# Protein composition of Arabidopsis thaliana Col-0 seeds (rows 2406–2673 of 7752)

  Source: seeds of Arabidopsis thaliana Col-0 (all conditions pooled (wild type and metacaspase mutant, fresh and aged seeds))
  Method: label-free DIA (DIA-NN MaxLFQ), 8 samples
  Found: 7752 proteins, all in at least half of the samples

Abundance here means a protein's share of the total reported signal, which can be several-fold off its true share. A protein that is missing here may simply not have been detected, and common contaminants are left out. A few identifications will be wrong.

| gene | protein | share (ppm) | seen in |
| --- | --- | --- | --- |
| NCBP | Eukaryotic translation initiation factor NCBP | 27 | 8/8 |
| AAE13 | Malonate--CoA ligase | 27 | 8/8 |
| TRR14 | At4g10300 | 27 | 8/8 |
| TTM2 | Inorganic pyrophosphatase TTM2 | 27 | 8/8 |
| ML5 | Protein MEI2-like 5 | 27 | 8/8 |
| RPL9D | Large ribosomal subunit protein uL6x | 27 | 8/8 |
| YLMG1-2 | YlmG homolog protein 1-2, chloroplastic | 27 | 8/8 |
| RABC2A | Ras-related protein RABC2a | 27 | 8/8 |
| COQ3 | Ubiquinone biosynthesis O-methyltransferase, mitochondrial | 27 | 8/8 |
| CYS5 | Cysteine proteinase inhibitor 5 | 27 | 8/8 |
| SS3 | Starch synthase 3, chloroplastic/amyloplastic | 27 | 8/8 |
| OXP1 | 5-oxoprolinase 1 | 27 | 8/8 |
| RPS9 | Small ribosomal subunit protein uS9c | 27 | 8/8 |
| NTMC2T6.1 | C2 domain-containing protein At1g53590 | 27 | 8/8 |
| PRS3 | Ribose-phosphate pyrophosphokinase 3, chloroplastic | 27 | 8/8 |
| UPF1 | Regulator of nonsense transcripts 1 homolog | 27 | 8/8 |
| SDF2 | Stromal cell-derived factor 2-like protein | 27 | 8/8 |
| USP | UDP-sugar pyrophosphorylase | 27 | 8/8 |
| MOP10.6 | Outer membrane OMP85 family protein | 27 | 8/8 |
| ASN2 | Asparagine synthetase [glutamine-hydrolyzing] 2 | 27 | 8/8 |
| At1g68680 | At1g68680 | 27 | 8/8 |
| EGY2 | Probable zinc metalloprotease EGY2, chloroplastic | 27 | 8/8 |
| CLPB4 | Chaperone protein ClpB4, mitochondrial | 27 | 8/8 |
| FKBP53 | Peptidyl-prolyl cis-trans isomerase FKBP53 | 27 | 8/8 |
| FMT | Clustered mitochondria protein | 27 | 8/8 |
| At5g18400 | Anamorsin homolog | 27 | 8/8 |
| SDH7A | Succinate dehydrogenase subunit 7A, mitochondrial | 27 | 8/8 |
| At2g44640 | Expressed protein | 27 | 8/8 |
| PEX22 | Peroxisome biogenesis protein 22 | 27 | 8/8 |
| DEGP8 | Protease Do-like 8, chloroplastic | 27 | 8/8 |
| TSB1 | Tryptophan synthase beta chain 1, chloroplastic | 27 | 8/8 |
| CYP76C7 | Cytochrome P450 monooxygenase-like protein | 27 | 8/8 |
| At5g45670 | GDSL esterase/lipase At5g45670 | 27 | 8/8 |
| NPC3 | Non-specific phospholipase C3 | 27 | 8/8 |
| At3g46220 | E3 UFM1-protein ligase 1 homolog | 27 | 8/8 |
| ARL8A | ADP-ribosylation factor-like protein 8a | 27 | 7/8 |
| HMT-2 | Homocysteine S-methyltransferase 2 | 27 | 8/8 |
| DEGP2 | Protease Do-like 2, chloroplastic | 27 | 8/8 |
| At3g60440 | Phosphoglycerate mutase family protein | 27 | 8/8 |
| At1g31830 | Probable polyamine transporter At1g31830 | 27 | 8/8 |
| At2g41040 | Uncharacterized methyltransferase At2g41040, chloroplastic | 27 | 8/8 |
| NTRC | NADPH-dependent thioredoxin reductase 3 | 27 | 8/8 |
| PRA1A3 | PRA1 family protein A3 | 27 | 8/8 |
| ATALBA2 | Alba DNA/RNA-binding protein | 27 | 8/8 |
| TMN7 | Transmembrane 9 superfamily member 7 | 27 | 8/8 |
| At1g26160 | 5'-deoxynucleotidase | 27 | 8/8 |
| RSZ21 | Serine/arginine-rich splicing factor RSZ21 | 27 | 8/8 |
| HPD | 4-hydroxyphenylpyruvate dioxygenase | 27 | 8/8 |
| VHA-a2 | V-type proton ATPase subunit a2 | 27 | 8/8 |
| At4g28100 | Uncharacterized GPI-anchored protein At4g28100 | 27 | 8/8 |
| RANGAP1 | RAN GTPase-activating protein 1 | 27 | 8/8 |
| CUL4 | Cullin-4 | 27 | 8/8 |
| At5g04520 | 3-oxoacyl-[acyl-carrier-protein] synthase-like protein | 27 | 8/8 |
| At4g29270 | Acid phosphatase-like protein | 27 | 8/8 |
| LLG1 | GPI-anchored protein LLG1 | 27 | 8/8 |
| At1g79720 | At1g79720 | 27 | 8/8 |
| ABCD1 | ABC transporter D family member 1 | 27 | 8/8 |
| HLP1 | RNA-binding (RRM/RBD/RNP motifs) family protein | 27 | 8/8 |
| MAP2B | Methionine aminopeptidase 2B | 27 | 8/8 |
| RRF | Ribosome-recycling factor, chloroplastic | 27 | 8/8 |
| EMB2768 | Tyrosine--tRNA ligase, chloroplastic/mitochondrial | 27 | 8/8 |
| DHAPRD | Glycerol-3-phosphate dehydrogenase [NAD(+)] 1, chloroplastic | 27 | 8/8 |
| F2N1.39-01 | Chitinase domain-containing protein 1 | 26 | 8/8 |
| At5g06830 | CDK5RAP3 protein homolog | 26 | 8/8 |
| CDA1 | Cytidine deaminase 1 | 26 | 8/8 |
| AHL17 | AT-hook motif nuclear-localized protein 17 | 26 | 8/8 |
| BIG3 | Brefeldin A-inhibited guanine nucleotide-exchange protein 3 | 26 | 8/8 |
| LTP10 | Non-specific lipid-transfer protein 10 | 26 | 8/8 |
| TPR4 | Topless-related protein 4 | 26 | 8/8 |
| PATL2 | Patellin-2 | 26 | 8/8 |
| At2g35410 | Putative chloroplast RNA binding protein | 26 | 8/8 |
| ENODL19 | Early nodulin-like protein 19 | 26 | 8/8 |
| RABA1G | Ras-related protein RABA1g | 26 | 8/8 |
| CLH2 | Chlorophyllase-2 | 26 | 8/8 |
| PEX11D | Peroxisomal membrane protein 11D | 26 | 8/8 |
| Y14 | RNA-binding protein Y14 | 26 | 8/8 |
| PSRP2 | Small ribosomal subunit protein cS22 | 26 | 8/8 |
| At4g20820 | Berberine bridge enzyme-like 18 | 26 | 8/8 |
| AKR4C10 | Aldo-keto reductase family 4 member C10 | 26 | 8/8 |
| GSTF8 | Glutathione S-transferase F8, chloroplastic | 26 | 8/8 |
| RPS21C/RPS21B | Small ribosomal subunit protein eS21y | 26 | 8/8 |
| MIC60 | MICOS complex subunit MIC60, mitochondrial | 26 | 8/8 |
| At4g01130 | GDSL esterase/lipase At4g01130 | 26 | 8/8 |
| RPL10 | Large ribosomal subunit protein uL10c | 26 | 8/8 |
| dl4665w | L-lactate dehydrogenase | 26 | 8/8 |
| MJC20.20 | Dbj|BAA84809.1 | 26 | 8/8 |
| TRAPPC5 | Trafficking protein particle complex subunit | 26 | 8/8 |
| AOR | NADPH-dependent alkenal/one oxidoreductase, chloroplastic | 26 | 8/8 |
| At1g71840 | Transducin family protein / WD-40 repeat family protein | 26 | 8/8 |
| PDE334 | AT4g32260/F10M6_100 | 26 | 8/8 |
| At3g24180 | Non-lysosomal glucosylceramidase | 26 | 8/8 |
| PFK7 | ATP-dependent 6-phosphofructokinase 7 | 26 | 8/8 |
| DDB1B | DNA damage-binding protein 1b | 26 | 8/8 |
| FTSH2 | ATP-dependent zinc metalloprotease FTSH 2, chloroplastic | 26 | 8/8 |
| SH3P1 | SH3 domain-containing protein 1 | 26 | 8/8 |
| GRXC4 | Glutaredoxin-C4 | 26 | 8/8 |
| At1g24050 | At1g24050/T23E23_11 | 26 | 8/8 |
| CYP37 | Peptidyl-prolyl cis-trans isomerase CYP37, chloroplastic | 26 | 8/8 |
| NOP2A | 25S rRNA (cytosine-C(5))-methyltransferase NOP2A | 26 | 8/8 |
| HISN2 | Histidine biosynthesis bifunctional protein hisIE, chloroplastic | 26 | 8/8 |
| FT | Protein FLOWERING LOCUS T | 26 | 8/8 |
| At1g04420 | NAD(P)-linked oxidoreductase superfamily protein | 26 | 8/8 |
| ECA2 | Calcium-transporting ATPase 2, endoplasmic reticulum-type | 26 | 8/8 |
| At1g78780 | Pathogenesis-related family protein | 26 | 8/8 |
| SFR2 | Galactolipid galactosyltransferase SFR2, chloroplastic | 26 | 8/8 |
| At2g34740 | Probable protein phosphatase 2C 28 | 26 | 8/8 |
| At3g15590 | Pentatricopeptide repeat-containing protein At3g15590, mitochondrial | 26 | 8/8 |
| PMD2 | Peroxisomal and mitochondrial division factor 2 | 26 | 8/8 |
| AKR2B | Ankyrin repeat domain-containing protein 2B | 26 | 8/8 |
| PAP26 | Bifunctional purple acid phosphatase 26 | 26 | 8/8 |
| CML14 | Probable calcium-binding protein CML14 | 26 | 8/8 |
| PBE2 | Proteasome subunit beta type-5-B | 26 | 8/8 |
| At4g01897 | At4g01897 | 26 | 8/8 |
| UGT85A5 | UDP-glycosyltransferase 85A5 | 26 | 8/8 |
| PDC1 | Pyruvate decarboxylase 1 | 26 | 8/8 |
| DHAR2 | Glutathione S-transferase DHAR2 | 26 | 8/8 |
| At1g76140 | Prolyl endopeptidase | 26 | 8/8 |
| FKBP16-3 | Peptidyl-prolyl cis-trans isomerase FKBP16-3, chloroplastic | 26 | 8/8 |
| PRMT11 | Protein arginine N-methyltransferase 1.1 | 26 | 8/8 |
| VAMP727 | Vesicle-associated membrane protein 727 | 26 | 8/8 |
| BRO1 | Vacuolar-sorting protein BRO1 | 26 | 8/8 |
| PRA1B1 | PRA1 family protein B1 | 26 | 8/8 |
| RFC5 | Replication factor C subunit 5 | 26 | 8/8 |
| ACO2 | Aconitate hydratase 2, mitochondrial | 26 | 8/8 |
| HDC1 | Zinc finger CCCH domain protein | 26 | 8/8 |
| GGP1 | Gamma-glutamyl peptidase 1 | 26 | 8/8 |
| CDC5 | Cell division cycle 5-like protein | 26 | 8/8 |
| At4g32130 | ER membrane protein complex subunit 7 homolog | 26 | 8/8 |
| HINT | HISTIDINE TRIAD NUCLEOTIDE-BINDING 2 | 26 | 8/8 |
| At5g06120 | ARM repeat superfamily protein | 26 | 8/8 |
| NMT1 | Glycylpeptide N-tetradecanoyltransferase 1 | 26 | 8/8 |
| PDIL1-3 | Protein disulfide isomerase-like 1-3 | 26 | 8/8 |
| UBL5 | Ubiquitin-like protein 5 | 26 | 8/8 |
| PBC2 | Proteasome subunit beta type-3-B | 26 | 8/8 |
| NCER2 | Neutral ceramidase 2 | 26 | 8/8 |
| M10 | Late embryogenesis abundant protein M10 | 25 | 8/8 |
| AHA10 | ATPase 10, plasma membrane-type | 25 | 8/8 |
| SDH7B | Succinate dehydrogenase subunit 7B, mitochondrial | 25 | 8/8 |
| rpl16 | Large ribosomal subunit protein uL16c | 25 | 8/8 |
| RABF2A | Ras-related protein RABF2a | 25 | 8/8 |
| At1g73180 | Eukaryotic translation initiation factor 2A | 25 | 8/8 |
| At5g18800/At3g06310 | NADH dehydrogenase [ubiquinone] 1 alpha subcomplex subunit 8-B | 25 | 8/8 |
| At3g14220 | GDSL esterase/lipase At3g14220 | 25 | 8/8 |
| At2g25910 | 3'-5' exonuclease domain-containing protein / K homology domain-containing protein / KH domain-containing protein | 25 | 8/8 |
| NMD3 | 60S ribosomal export protein NMD3 | 25 | 8/8 |
| PSAF | Photosystem I reaction center subunit III, chloroplastic | 25 | 8/8 |
| SRC2 | Protein SRC2 homolog | 25 | 8/8 |
| At1g77060 | Carboxyvinyl-carboxyphosphonate phosphorylmutase, chloroplastic | 25 | 8/8 |
| At1g78140 | Uncharacterized methyltransferase At1g78140, chloroplastic | 25 | 8/8 |
| ALAAT2 | Alanine aminotransferase 2, mitochondrial | 25 | 8/8 |
| At1g17010 | 2-oxoglutarate (2OG) and Fe(II)-dependent oxygenase superfamily protein | 25 | 8/8 |
| At1g30700 | Berberine bridge enzyme-like 8 | 25 | 8/8 |
| TRAPPC3 | Trafficking protein particle complex subunit | 25 | 8/8 |
| EIF5B1 | Eukaryotic translation initiation factor 5B | 25 | 8/8 |
| At3g23300 | Probable methyltransferase PMT1 | 25 | 8/8 |
| DTX13 | Protein DETOXIFICATION 13 | 25 | 8/8 |
| HP30-2 | Chloroplastic import inner membrane translocase subunit HP30-2 | 25 | 8/8 |
| At1g72175 | E3 ubiquitin-protein ligase RNF170-like protein (DUF 1232) | 25 | 8/8 |
| ETFQO | Electron transfer flavoprotein-ubiquinone oxidoreductase, mitochondrial | 25 | 8/8 |
| DL4070W | Uncharacterized protein | 25 | 8/8 |
| RLK902 | Probable inactive receptor kinase RLK902 | 25 | 8/8 |
| TIC32 | Short-chain dehydrogenase TIC 32, chloroplastic | 25 | 8/8 |
| PDP3 | PWWP domain-containing protein 3 | 25 | 8/8 |
| MUA2.19 | Kinase superfamily with octicosapeptide/Phox/Bem1p domain-containing protein | 25 | 8/8 |
| SEC221 | 25.3 kDa vesicle transport protein SEC22-1 | 25 | 8/8 |
| At3g21140 | Pyridoxamine 5'-phosphate oxidase family protein | 25 | 8/8 |
| RICE1 | Protein RISC-INTERACTING CLEARING 3'-5' EXORIBONUCLEASE 1 | 25 | 8/8 |
| APL2 | Glucose-1-phosphate adenylyltransferase large subunit 2, chloroplastic | 25 | 8/8 |
| At2g33255 | Haloacid dehalogenase-like hydrolase domain-containing protein At2g33255 | 25 | 8/8 |
| RBL2 | RHOMBOID-like protein 2 | 25 | 8/8 |
| URE | Urease | 25 | 8/8 |
| At1g70570 | Anthranilate phosphoribosyltransferase | 25 | 8/8 |
| AAE17 | Probable acyl-activating enzyme 17, peroxisomal | 25 | 8/8 |
| UBC4 | Ubiquitin-conjugating enzyme E2 4 | 25 | 8/8 |
| GLYR2 | Glyoxylate/succinic semialdehyde reductase 2, chloroplastic | 25 | 8/8 |
| ALY1 | THO complex subunit 4A | 25 | 8/8 |
| LTP4 | Non-specific lipid-transfer protein 4 | 25 | 8/8 |
| BIR2 | Inactive LRR receptor-like serine/threonine-protein kinase BIR2 | 25 | 8/8 |
| ORP3B | Oxysterol-binding protein-related protein 3B | 25 | 8/8 |
| SEC23B | Protein transport protein SEC23 B | 25 | 8/8 |
| PDCB4 | PLASMODESMATA CALLOSE-BINDING PROTEIN 4 | 25 | 8/8 |
| EXPA25/EXPA23 | Expansin-A25 | 25 | 8/8 |
| CARK1 | Receptor-like cytoplasmic kinase 1 | 25 | 8/8 |
| At5g56260 | Putative 4-hydroxy-4-methyl-2-oxoglutarate aldolase 3 | 25 | 8/8 |
| MAH20.10 | Ribosomal RNA small subunit methyltransferase J | 25 | 8/8 |
| CAND7 | Protein CANDIDATE G-PROTEIN COUPLED RECEPTOR 7 | 25 | 8/8 |
| SAL1 | 3'(2'),5'-bisphosphate nucleotidase 1 | 25 | 8/8 |
| GAMMACA3 | Gamma carbonic anhydrase 3, mitochondrial | 25 | 8/8 |
| RFC3 | Replication factor C subunit 3 | 25 | 8/8 |
| GNTI | Alpha-1,3-mannosyl-glycoprotein 2-beta-N-acetylglucosaminyltransferase | 25 | 8/8 |
| rpoA | DNA-directed RNA polymerase subunit alpha | 25 | 8/8 |
| ATG11 | Autophagy-related protein 11 | 25 | 8/8 |
| PPA1 | Soluble inorganic pyrophosphatase 1 | 25 | 8/8 |
| ILR1 | IAA-amino acid hydrolase ILR1 | 25 | 8/8 |
| ATHA2-1 | F17A17.37 protein | 25 | 8/8 |
| At5g15780 | At5g15780 | 25 | 8/8 |
| HNL | Alpha-hydroxynitrile lyase | 25 | 8/8 |
| SKS17 | AT5g66920/MUD21_18 | 25 | 8/8 |
| 2ODDC23.1 | Homoarginine-6-hydroxylase 2-ODD-C23.1 | 25 | 8/8 |
| MON1 | Vacuolar fusion protein MON1 homolog | 25 | 8/8 |
| gpmA1 | 2,3-bisphosphoglycerate-dependent phosphoglycerate mutase 1 | 25 | 8/8 |
| COX1 | Cytochrome c oxidase subunit 1 | 25 | 8/8 |
| TPK1 | Thiamine pyrophosphokinase 1 | 25 | 8/8 |
| GSTU13 | Glutathione S-transferase U13 | 25 | 8/8 |
| MAF19.16 | At5g61220 | 25 | 8/8 |
| ZHD1 | Zinc-finger homeodomain protein 1 | 25 | 8/8 |
| SUN1 | SUN domain-containing protein 1 | 25 | 8/8 |
| RFC4 | Replication factor C subunit 4 | 25 | 8/8 |
| RABA5C | Ras-related protein RABA5c | 25 | 8/8 |
| EMB2765 | P-loop containing nucleoside triphosphate hydrolases superfamily protein | 25 | 8/8 |
| ACA10 | Calcium-transporting ATPase 10, plasma membrane-type | 25 | 8/8 |
| OTC | Ornithine transcarbamylase, chloroplastic | 25 | 8/8 |
| TPR2 | Topless-related protein 2 | 25 | 8/8 |
| At3g07010 | Probable pectate lyase 8 | 25 | 8/8 |
| MED24.18 | Thioredoxin family protein | 25 | 8/8 |
| At4g12230 | Maspardin | 25 | 8/8 |
| At3g10580 | Homeodomain-like superfamily protein | 24 | 8/8 |
| At1g16560 | Post-GPI attachment to proteins factor 3 | 24 | 8/8 |
| UGT71B8 | UDP-glycosyltransferase 71B8 | 24 | 8/8 |
| EMB1241 | GrpE protein homolog | 24 | 8/8 |
| At1g09150 | Pseudouridine synthase and archaeosine transglycosylase (PUA) domain-containing protein | 24 | 8/8 |
| At4g08960 | Serine/threonine-protein phosphatase 2A activator | 24 | 8/8 |
| F3H | Naringenin,2-oxoglutarate 3-dioxygenase | 24 | 8/8 |
| PAT1 | Protein PAT1 homolog | 24 | 8/8 |
| APX1 | L-ascorbate peroxidase 1, cytosolic | 24 | 8/8 |
| TMK3 | Receptor-like kinase TMK3 | 24 | 8/8 |
| HRD3A | ERAD-associated E3 ubiquitin-protein ligase component HRD3A | 24 | 8/8 |
| BPL1 | Putative RRM-containing protein | 24 | 8/8 |
| EMB1441 | Gb|AAF56406.1 | 24 | 8/8 |
| At3g56120 | tRNA (guanine(37)-N(1))-methyltransferase 1 | 24 | 8/8 |
| OM47 | AT3g27930/K24A2_2 | 24 | 8/8 |
| RBL15 | Rhomboid-like protein 15 | 24 | 8/8 |
| TWD40-2 | Transducin/WD40 repeat-like superfamily protein | 24 | 8/8 |
| EMB2731 | ER membrane protein complex subunit 8/9 homolog | 24 | 8/8 |
| GLYK | D-glycerate 3-kinase, chloroplastic | 24 | 8/8 |
| B''BETA/B''GAMMA | Serine/threonine protein phosphatase 2A regulatory subunit B''beta | 24 | 8/8 |
| CELLULOSE SYNTHASE LIKE B5 | 4a-hydroxytetrahydrobiopterin dehydratase | 24 | 8/8 |
| At5g56590 | Glucan endo-1,3-beta-glucosidase 13 | 24 | 8/8 |
| RER1B | Protein RER1B | 24 | 8/8 |
| NKS1 | Ubiquitin-associated protein (DUF1068) | 24 | 8/8 |
| At3g15280 | AT3g15280/K7L4_8 | 24 | 8/8 |
| RPL17 | Large ribosomal subunit protein bL17c | 24 | 8/8 |
| At5g19680 | Protein phosphatase 1 regulatory inhibitor subunit PPP1R7 homolog | 24 | 8/8 |
| UBA2C | UBP1-associated protein 2C | 24 | 8/8 |
| FYPP1 | Phytochrome-associated serine/threonine-protein phosphatase 1 | 24 | 8/8 |
| At2g03690 | Ubiquinone biosynthesis protein COQ4 homolog, mitochondrial | 24 | 8/8 |
| F21O3.3 | glucan endo-1,3-beta-D-glucosidase | 24 | 8/8 |
| LETM1 | Mitochondrial proton/calcium exchanger protein | 24 | 8/8 |
| At1g04970 | Putative BPI/LBP family protein At1g04970 | 24 | 8/8 |
| At3g58600 | Adaptin ear-binding coat-associated protein 1 NECAP-1 | 24 | 8/8 |
| At1g04850 | F13M7.16 protein | 24 | 8/8 |
| SDR3a | Short-chain dehydrogenase reductase 3a | 24 | 8/8 |
| UGE4 | UDP-glucose 4-epimerase 4 | 24 | 8/8 |
| BCA1 | Beta carbonic anhydrase 1, chloroplastic | 24 | 7/8 |
| At2g20760 | Clathrin light chain 1 | 24 | 8/8 |
| PDR2 | Probable manganese-transporting ATPase PDR2 | 24 | 8/8 |
| At1g48090 | Calcium-dependent lipid-binding family protein | 24 | 8/8 |
| At5g61310 | Probable cytochrome c oxidase subunit 5C-3 | 24 | 8/8 |
| PEX7 | Peroxisome biogenesis protein 7 | 24 | 8/8 |
| EFTS | Elongation factor Ts, mitochondrial | 24 | 8/8 |
| VLN2 | Villin-2 | 24 | 8/8 |
| rps11 | Small ribosomal subunit protein uS11c | 24 | 8/8 |
| At5g50170 | C2 and GRAM domain-containing protein At5g50170 | 24 | 8/8 |
| DAPF | Diaminopimelate epimerase, chloroplastic | 24 | 8/8 |
| LPR1 | Multicopper oxidase LPR1 | 24 | 8/8 |
| NRPB2 | DNA-directed RNA polymerase II subunit 2 | 24 | 8/8 |
| UCH3 | Ubiquitin carboxyl-terminal hydrolase 3 | 24 | 8/8 |
| DEK2 | DEK domain-containing chromatin-associated protein 2 | 24 | 8/8 |